**Uncharacterized protein (SCARB2), Gallus gallus**

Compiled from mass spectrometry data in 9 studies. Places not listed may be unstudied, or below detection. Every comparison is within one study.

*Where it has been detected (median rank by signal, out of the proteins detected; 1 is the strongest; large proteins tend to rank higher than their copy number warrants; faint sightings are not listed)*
• liver	#910 of 5300 (1 study)
• brain	#1600 of 6300 (1 study)
• bursa of Fabricius (Gallus gallus with Reticuloendotheliosis virus)	#2000 of 5600 (1 study)
• midbrain	#2600 of 5800 (1 study)
• DT40 cells	#3000 of 5100 (2 studies, 2700 to 3300)
• chondrogenic micromass culture	#3500 of 5900 (1 study)

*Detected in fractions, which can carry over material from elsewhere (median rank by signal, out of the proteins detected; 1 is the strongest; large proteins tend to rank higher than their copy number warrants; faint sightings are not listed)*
• pectoralis major muscle, sarcoplasmic reticulum	#380 of 1700 (1 study)

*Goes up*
• day 15 vs day 1 of chondrogenic culture, in chondrogenic micromass cultures from chicken embryonic limb bud chondroprogenitor cells: 5.4-fold (n=3)
• day 6 vs day 1 of chondrogenic culture, in chondrogenic micromass cultures from chicken embryonic limb bud chondroprogenitor cells: 3.5-fold (n=3)

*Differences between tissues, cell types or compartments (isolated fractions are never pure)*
• migrasomes (collagen) vs cell body, in Gallus gallus embryo cells: 3.4-fold higher (n=3)